# Sus scrofa NP_001231278.1, eukaryotic translation initiation factor 1A, Y-linked

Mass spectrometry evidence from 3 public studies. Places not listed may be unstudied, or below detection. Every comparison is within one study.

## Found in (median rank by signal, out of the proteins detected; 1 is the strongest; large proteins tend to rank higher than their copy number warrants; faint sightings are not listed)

- muscle satellite cells  rank 620 of 2700 (1 study)
- heart  rank 1000 of 1700 (1 study)
- skeletal muscle  rank 1200 of 2100 (1 study)